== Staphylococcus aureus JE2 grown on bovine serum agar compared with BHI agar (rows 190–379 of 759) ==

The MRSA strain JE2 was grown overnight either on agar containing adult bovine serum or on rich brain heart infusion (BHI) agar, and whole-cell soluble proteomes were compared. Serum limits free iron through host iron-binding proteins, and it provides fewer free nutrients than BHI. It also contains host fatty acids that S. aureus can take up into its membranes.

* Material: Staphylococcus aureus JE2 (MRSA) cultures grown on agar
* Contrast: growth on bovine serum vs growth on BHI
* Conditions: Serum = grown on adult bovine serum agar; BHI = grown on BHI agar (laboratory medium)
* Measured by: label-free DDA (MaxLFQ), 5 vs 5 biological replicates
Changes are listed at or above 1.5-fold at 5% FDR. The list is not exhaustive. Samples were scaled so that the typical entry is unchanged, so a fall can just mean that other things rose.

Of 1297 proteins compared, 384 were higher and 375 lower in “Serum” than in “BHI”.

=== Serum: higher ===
* menC – o-succinylbenzoate synthase — 5.7-fold, 5/5 agree, q=3e-05
* SAUSA300_0740 – HD domain-containing protein — 5.7-fold, 5/5 agree, q=0.0004
* SAUSA300_0129 – Diacetyl reductase [(S)-acetoin forming] — 5.7-fold, 5/5 agree, q=8e-08
* mutL – DNA mismatch repair protein MutL — 5.6-fold, 5/5 agree, q=2e-05
* SAUSA300_0014 – Cyclic-di-AMP phosphodiesterase — 5.5-fold, 5/5 agree, q=7e-07
* argG – Argininosuccinate synthase — 5.5-fold, 5/5 agree, q=0.0008
* SAUSA300_1532 – Iron transporter — 5.4-fold, 5/5 agree, q=1e-06
* SAUSA300_2261 – Lactose phosphotransferase system repressor — 5-fold, 5/5 agree, q=4e-07
* SAUSA300_0576 – Putative Pyridine nucleotide-disulphide oxidoreductase — 5-fold, 5/5 agree, q=6e-06
* SAUSA300_2140 – D-ornithine--citrate ligase SfnaD — 5-fold, 5/5 agree, q=0.003
* SAUSA300_2553 – precorrin-2 dehydrogenase — 5-fold, 5/5 agree, q=9e-05
* SAUSA300_1785 – Putative ABC transporter protein EcsB — 4.9-fold, 5/5 agree, q=2e-05
* cidC – Pyruvate oxidase — 4.9-fold, 5/5 agree, q=7e-08
* rocF – Arginase — 4.8-fold, 5/5 agree, q=8e-08
* SAUSA300_0339 – Luciferase-like domain-containing protein — 4.8-fold, 5/5 agree, q=9e-07
* SAUSA300_2319 – Ferredoxin--NADP reductase — 4.8-fold, 5/5 agree, q=2e-06
* SAUSA300_0617 – Na+/H+ antiporter — 4.8-fold, 5/5 agree, q=3e-06
* metK – S-adenosylmethionine synthase — 4.7-fold, 5/5 agree, q=3e-08
* SAUSA300_0668 – Uncharacterized protein — 4.5-fold, 5/5 agree, q=0.003
* SAUSA300_1012 – UPF0358 protein SAUSA300_1012 — 4.3-fold, 5/5 agree, q=3e-05
* floA – Flotillin-like protein FloA — 4.2-fold, 5/5 agree, q=2e-07
* SAUSA300_1007 – Inositol monophosphatase family protein — 4.2-fold, 5/5 agree, q=1e-05
* SAUSA300_0437 – Lipoprotein — 4.2-fold, 5/5 agree, q=2e-05
* azo1 – FMN-dependent NADPH-azoreductase — 4.1-fold, 5/5 agree, q=3e-06
* addB – ATP-dependent helicase/deoxyribonuclease subunit B — 4.1-fold, 5/5 agree, q=0.0004
* SAUSA300_0913 – Putative membrane protein — 4.1-fold, 5/5 agree, q=3e-05
* icd – Isocitrate dehydrogenase — 4.1-fold, 5/5 agree, q=3e-08
* purA – Adenylosuccinate synthetase — 4.1-fold, 5/5 agree, q=1e-06
* potA – Spermidine/putrescine import ATP-binding protein PotA — 4.1-fold, 5/5 agree, q=0.0001
* SAUSA300_0439 – Cytosolic protein — 4-fold, 5/5 agree, q=2e-05
* mutS2 – Endonuclease MutS2 — 4-fold, 5/5 agree, q=0.006
* SAUSA300_0907 – GTP pyrophosphokinase — 4-fold, 5/5 agree, q=5e-06
* SAUSA300_0248 – Putative teichoic acid biosynthesis protein F — 3.9-fold, 5/5 agree, q=1e-05
* SAUSA300_2461 – Glyoxalase family protein — 3.9-fold, 5/5 agree, q=2e-05
* leuA – 2-isopropylmalate synthase — 3.9-fold, 5/5 agree, q=0.002
* dnaE – DNA polymerase III subunit alpha — 3.9-fold, 5/5 agree, q=0.0007
* SAUSA300_0247 – Putative teichoic acid biosynthesis protein B — 3.8-fold, 5/5 agree, q=6e-07
* lysA – Diaminopimelate decarboxylase — 3.8-fold, 5/5 agree, q=4e-06
* copA – Copper-exporting P-type ATPase — 3.8-fold, 5/5 agree, q=9e-06
* SAUSA300_2251 – Dehydrogenase family protein — 3.8-fold, 5/5 agree, q=3e-08
* SAUSA300_2381 – Peptidase C39-like domain-containing protein — 3.7-fold, 5/5 agree, q=0.009
* ftsH – ATP-dependent zinc metalloprotease FtsH — 3.7-fold, 5/5 agree, q=6e-08
* SAUSA300_2404 – Glutamate synthase domain-containing protein — 3.6-fold, 5/5 agree, q=0.001
* rocA – 1-pyrroline-5-carboxylate dehydrogenase — 3.6-fold, 5/5 agree, q=1e-07
* dacA – Diadenylate cyclase — 3.6-fold, 5/5 agree, q=3e-05
* SAUSA300_1692 – PepSY domain-containing protein — 3.6-fold, 5/5 agree, q=0.0009
* nrdR – Transcriptional repressor NrdR — 3.6-fold, 5/5 agree, q=1e-05
* radA – DNA repair protein RadA — 3.6-fold, 5/5 agree, q=0.0006
* SAUSA300_1685 – UPF0478 protein SAUSA300_1685 — 3.5-fold, 5/5 agree, q=1e-05
* SAUSA300_2473 – Alpha/beta hydrolase fold-3 domain-containing protein — 3.5-fold, 5/5 agree, q=7e-07
* ftsK – DNA translocase FtsK — 3.4-fold, 5/5 agree, q=0.0001
* SAUSA300_2631 – Putative N-acetyltransferase — 3.4-fold, 5/5 agree, q=3e-06
* aroC – Chorismate synthase — 3.4-fold, 5/5 agree, q=6e-06
* SAUSA300_0620 – ABC transporter ATP-binding protein — 3.4-fold, 5/5 agree, q=8e-08
* gltA – Citrate synthase — 3.3-fold, 5/5 agree, q=2e-07
* SAUSA300_1216 – Cardiolipin synthase — 3.3-fold, 5/5 agree, q=6e-05
* rny – Ribonuclease Y — 3.3-fold, 5/5 agree, q=7e-07
* SAUSA300_1225 – Aspartokinase — 3.3-fold, 5/5 agree, q=0.003
* SAUSA300_1905 – Peptidase C45 hydrolase domain-containing protein — 3.3-fold, 5/5 agree, q=0.001
* SAUSA300_2332 – Heat shock protein — 3.3-fold, 5/5 agree, q=3e-06
* purB – Adenylosuccinate lyase — 3.2-fold, 5/5 agree, q=2e-06
* SAUSA300_0483 – Tetrapyrrole methylase family protein — 3.2-fold, 5/5 agree, q=0.003
* SAUSA300_1590 – GTP pyrophosphokinase — 3.2-fold, 5/5 agree, q=2e-06
* cshB – DEAD-box ATP-dependent RNA helicase CshB — 3.2-fold, 5/5 agree, q=2e-05
* proC – Pyrroline-5-carboxylate reductase — 3.2-fold, 5/5 agree, q=2e-07
* fmtC – Phosphatidylglycerol lysyltransferase — 3.1-fold, 5/5 agree, q=6e-06
* SAUSA300_2080 – Uncharacterized protein — 3.1-fold, 5/5 agree, q=4e-05
* SAUSA300_0081 – TIGR04141 family sporadically distributed protein — 3.1-fold, 5/5 agree, q=0.002
* SAUSA300_1344 – Putative DNA replication protein DnaD — 3-fold, 5/5 agree, q=7e-06
* ald2 – Alanine dehydrogenase 2 — 3-fold, 5/5 agree, q=1e-05
* SAUSA300_0384 – Uncharacterized protein — 3-fold, 5/5 agree, q=2e-05
* rsbU – Sigma-B regulation protein — 3-fold, 5/5 agree, q=9e-06
* cls – Cardiolipin synthase — 3-fold, 5/5 agree, q=0.0004
* guaC – GMP reductase — 2.9-fold, 5/5 agree, q=0.0009
* SAUSA300_0198 – Sce7725 family protein — 2.9-fold, 5/5 agree, q=8e-05
* hssS – Heme sensor protein HssS — 2.9-fold, 5/5 agree, q=0.001
* SAUSA300_1864 – Putative membrane protein — 2.9-fold, 5/5 agree, q=2e-05
* glyA – Serine hydroxymethyltransferase — 2.9-fold, 5/5 agree, q=4e-07
* A0A0H2XG72 – D-serine/D-alanine/glycine transporter — 2.9-fold, 5/5 agree, q=0.0002
* ctsR – Transcriptional regulator CtsR — 2.8-fold, 5/5 agree, q=6e-06
* SAUSA300_2144 – Alkaline shock response membrane anchor protein AmaP — 2.8-fold, 5/5 agree, q=3e-05
* SAUSA300_0512 – PIN domain protein — 2.8-fold, 5/5 agree, q=2e-06
* SAUSA300_2400 – Glutamyl-aminopeptidase — 2.8-fold, 5/5 agree, q=7e-05
* SAUSA300_1299 – TelA-like protein SAUSA300_1299 — 2.8-fold, 5/5 agree, q=4e-06
* msrB – Peptide methionine sulfoxide reductase MsrB — 2.8-fold, 5/5 agree, q=0.0002
* saeS – Histidine protein kinase SaeS — 2.8-fold, 5/5 agree, q=2e-05
* pepT – Peptidase T — 2.8-fold, 5/5 agree, q=2e-06
* SAUSA300_0788 – Nitroreductase family protein — 2.7-fold, 5/5 agree, q=0.04
* glcB – PTS system glucoside-specific EIICBA component — 2.7-fold, 5/5 agree, q=0.0001
* odhA – 2-oxoglutarate dehydrogenase E1 component — 2.6-fold, 5/5 agree, q=2e-06
* pgsA – CDP-diacylglycerol--glycerol-3-phosphate 3-phosphatidyltransferase — 2.6-fold, 5/5 agree, q=0.01
* SAUSA300_0430 – Serine aminopeptidase S33 domain-containing protein — 2.6-fold, 5/5 agree, q=0.002
* SAUSA300_0749 – Gluconeogenesis factor — 2.6-fold, 5/5 agree, q=3e-05
* SAUSA300_0925 – 5 nucleotidase family protein — 2.6-fold, 5/5 agree, q=0.04
* glpP – Glycerol uptake operon antiterminator regulatory protein — 2.6-fold, 5/5 agree, q=0.006

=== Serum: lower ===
* SAUSA300_1890 – Staphopain A — 9.6-fold, 5/5 agree, q=4e-06
* SAUSA300_0373 – Uncharacterized protein — 9.6-fold, 5/5 agree, q=4e-06
* sek – Staphylococcal enterotoxin K — 9.5-fold, 2/2 agree, q=9e-05
* SAUSA300_0931 – DUF2187 domain-containing protein — 9.3-fold, 5/5 agree, q=7e-06
* SAUSA300_0602 – Uncharacterized protein — 9.1-fold, 5/5 agree, q=4e-07
* xseB – Exodeoxyribonuclease 7 small subunit — 9.1-fold, 5/5 agree, q=2e-06
* SAUSA300_0985 – Glutaredoxin domain-containing protein — 8.8-fold, 5/5 agree, q=4e-06
* lip – triacylglycerol lipase — 8.8-fold, 5/5 agree, q=2e-06
* SAUSA300_1861 – UPF0435 protein SAUSA300_1861 — 8.8-fold, 5/5 agree, q=1e-05
* hutU – Urocanate hydratase — 8.8-fold, 5/5 agree, q=3e-08
* esxA – Type VII secretion system extracellular protein A — 8.7-fold, 5/5 agree, q=7e-07
* rpmG2 – Large ribosomal subunit protein bL33B — 8.7-fold, 5/5 agree, q=2e-07
* SAUSA300_2132 – UPF0457 protein SAUSA300_2132 — 8.6-fold, 5/5 agree, q=3e-06
* lytM – lysostaphin — 8.6-fold, 3/3 agree, q=0.0002
* SAUSA300_1373 – Ferredoxin — 8.5-fold, 4/4 agree, q=3e-05
* SAUSA300_1703 – Rhodanese-like domain protein — 8.3-fold, 5/5 agree, q=4e-06
* SAUSA300_1238 – UPF0291 protein SAUSA300_1238 — 8.2-fold, 5/5 agree, q=4e-05
* msrR – Regulatory protein MsrR — 7.9-fold, 5/5 agree, q=2e-07
* agrA – Accessory gene regulator protein A — 7.9-fold, 5/5 agree, q=0.0003
* SAUSA300_2315 – Uncharacterized lipoprotein SAUSA300_2315 — 7.8-fold, 5/5 agree, q=6e-06
* SAUSA300_1797 – Uncharacterized protein — 7.7-fold, 5/5 agree, q=2e-07
* SAUSA300_1351 – Zinc metallopeptidase — 7.4-fold, 5/5 agree, q=0.0007
* SAUSA300_2522 – DUF4176 domain-containing protein — 7.3-fold, 5/5 agree, q=2e-05
* rpmD – Large ribosomal subunit protein uL30 — 6.9-fold, 5/5 agree, q=6e-06
* plc – 1-phosphatidylinositol phosphodiesterase — 6.9-fold, 5/5 agree, q=2e-05
* moaD – Molybdopterin synthase sulfur carrier subunit — 6.7-fold, 5/5 agree, q=2e-06
* SAUSA300_1323 – Scaffold protein Nfu/NifU N-terminal domain-containing protein — 6.6-fold, 5/5 agree, q=5e-06
* SAUSA300_1803 – Staphylococcal protein — 6.6-fold, 5/5 agree, q=0.0001
* SAUSA300_0795 – Putative thioredoxin — 6.6-fold, 5/5 agree, q=2e-05
* SAUSA300_0331 – Uncharacterized protein — 6.4-fold, 5/5 agree, q=1e-05
* SAUSA300_0843 – FeS cluster biogenesis domain-containing protein — 6.4-fold, 5/5 agree, q=7e-06
* SAUSA300_0486 – Polyribonucleotide nucleotidyltransferase — 6.4-fold, 5/5 agree, q=0.0002
* folC – tetrahydrofolate synthase — 6.3-fold, 5/5 agree, q=0.0001
* mtlA – Mannitol-specific phosphotransferase enzyme IIA component — 6.3-fold, 5/5 agree, q=2e-06
* scdA – Iron-sulfur cluster repair protein ScdA — 5.9-fold, 5/5 agree, q=4e-06
* SAUSA300_0349 – DUF1398 domain-containing protein — 5.6-fold, 5/5 agree, q=3e-06
* rpoZ – DNA-directed RNA polymerase subunit omega — 5.5-fold, 5/5 agree, q=2e-05
* rpoY – DNA-directed RNA polymerase subunit epsilon — 5.4-fold, 5/5 agree, q=2e-05
* SAUSA300_0574 – phosphomevalonate kinase — 5.3-fold, 5/5 agree, q=2e-05
* sarZ – HTH-type transcriptional regulator SarZ — 5.3-fold, 5/5 agree, q=1e-05
* sepF – Cell division protein SepF — 5.1-fold, 5/5 agree, q=9e-05
* rpmF – Large ribosomal subunit protein bL32 — 5.1-fold, 5/5 agree, q=4e-06
* SAUSA300_0724 – Putative lipoprotein — 4.7-fold, 5/5 agree, q=2e-05
* hemG – Coproporphyrinogen III oxidase — 4.7-fold, 5/5 agree, q=3e-05
* SAUSA300_2485 – Methylated-DNA--protein-cysteine methyltransferase — 4.7-fold, 3/3 agree, q=0.0001
* SAUSA300_0463 – Initiation-control protein YabA — 4.6-fold, 2/2 agree, q=0.007
* fruB – Tagatose-6-phosphate kinase — 4.6-fold, 4/4 agree, q=0.0002
* SAUSA300_2258 – Putative formate dehydrogenase SAUSA300_2258 — 4.5-fold, 5/5 agree, q=4e-05
* thiI – Probable tRNA sulfurtransferase — 4.5-fold, 5/5 agree, q=0.0005
* SAUSA300_1052 – Fibrinogen-binding protein — 4.5-fold, 5/5 agree, q=0.002
* SAUSA300_0419 – Uncharacterized lipoprotein SAUSA300_0419 — 4.4-fold, 5/5 agree, q=3e-07
* sle1 – N-acetylmuramoyl-L-alanine amidase sle1 — 4.4-fold, 5/5 agree, q=7e-06
* acpP – Acyl carrier protein — 4.3-fold, 5/5 agree, q=4e-05
* SAUSA300_1690 – Putative thioredoxin — 4.3-fold, 5/5 agree, q=2e-05
* pckA – Phosphoenolpyruvate carboxykinase (ATP) — 4.3-fold, 5/5 agree, q=1e-06
* SAUSA300_1106 – Putative lipoprotein — 4.2-fold, 4/4 agree, q=0.008
* rpsT – Small ribosomal subunit protein bS20 — 4.2-fold, 5/5 agree, q=0.003
* SAUSA300_0997 – UPF0223 protein SAUSA300_0997 — 4.2-fold, 5/5 agree, q=0.0004
* ptsH – Phosphocarrier protein HPr — 4.2-fold, 5/5 agree, q=6e-05
* SAUSA300_1440 – Lipoprotein — 4.1-fold, 4/4 agree, q=0.003
* SAUSA300_1582 – UPF0337 protein SAUSA300_1582 — 4.1-fold, 5/5 agree, q=4e-05
* SAUSA300_0816 – UPF0337 protein SAUSA300_0816 — 4.1-fold, 5/5 agree, q=0.0002
* SAUSA300_1581 – Uncharacterized protein — 4-fold, 5/5 agree, q=2e-05
* hslO – 33 kDa chaperonin — 4-fold, 5/5 agree, q=6e-07
* apt – Adenine phosphoribosyltransferase — 4-fold, 5/5 agree, q=3e-05
* rplX – Large ribosomal subunit protein uL24 — 3.9-fold, 5/5 agree, q=4e-05
* esaA – Type VII secretion system accessory factor EsaA — 3.9-fold, 5/5 agree, q=4e-05
* SAUSA300_0725 – Bacillithiol system redox-active protein YtxJ — 3.8-fold, 5/5 agree, q=0.0002
* rplQ – Large ribosomal subunit protein bL17 — 3.8-fold, 5/5 agree, q=9e-07
* SAUSA300_1161 – Ribosomal protein L7Ae — 3.7-fold, 5/5 agree, q=9e-05
* SAUSA300_1970 – Putative exonuclease — 3.7-fold, 5/5 agree, q=3e-06
* mvaD – diphosphomevalonate decarboxylase — 3.7-fold, 5/5 agree, q=5e-05
* isaB – Immunodominant staphylococcal antigen B — 3.7-fold, 5/5 agree, q=0.0008
* accB – Biotin carboxyl carrier protein of acetyl-CoA carboxylase — 3.7-fold, 5/5 agree, q=0.0005
* ddh – D-lactate dehydrogenase — 3.6-fold, 5/5 agree, q=1e-06
* rplT – Large ribosomal subunit protein bL20 — 3.5-fold, 5/5 agree, q=0.001
* nfo – Probable endonuclease 4 — 3.5-fold, 5/5 agree, q=2e-06
* SAUSA300_0385 – General stress protein 17M-like domain-containing protein — 3.5-fold, 5/5 agree, q=3e-05
* hemC – Porphobilinogen deaminase — 3.4-fold, 5/5 agree, q=4e-05
* ftnA – Bacterial non-heme ferritin — 3.4-fold, 5/5 agree, q=2e-06
* rpoF – RNA polymerase sigma factor — 3.4-fold, 2/2 agree, q=0.004
* rpmE2 – Large ribosomal subunit protein bL31B — 3.4-fold, 5/5 agree, q=0.0001
* SAUSA300_1895 – Nitric oxide synthase oxygenase — 3.3-fold, 5/5 agree, q=0.0001
* dltC – D-alanyl carrier protein — 3.3-fold, 5/5 agree, q=0.0001
* frr – Ribosome-recycling factor — 3.3-fold, 5/5 agree, q=5e-06
* SAUSA300_0453 – Nucleoid-associated protein SAUSA300_0453 — 3.3-fold, 5/5 agree, q=0.0001
* nagA – N-acetylglucosamine-6-phosphate deacetylase — 3.2-fold, 5/5 agree, q=1e-05
* glpD – Aerobic glycerol-3-phosphate dehydrogenase — 3.2-fold, 5/5 agree, q=3e-06
* SAUSA300_0474 – Putative endoribonuclease L-PSP — 3.2-fold, 5/5 agree, q=0.0002
* epiP – Leader peptide-processing serine protease — 3.2-fold, 2/2 agree, q=0.004
* rplW – Large ribosomal subunit protein uL23 — 3.1-fold, 5/5 agree, q=0.0002
* prmA – Ribosomal protein L11 methyltransferase — 3.1-fold, 5/5 agree, q=0.0001
* SAUSA300_1795 – UPF0342 protein SAUSA300_1795 — 3.1-fold, 5/5 agree, q=2e-05
* SAUSA300_2460 – Acetyltransferase family protein — 3.1-fold, 5/5 agree, q=9e-05
* rplK – Large ribosomal subunit protein uL11 — 3.1-fold, 5/5 agree, q=3e-05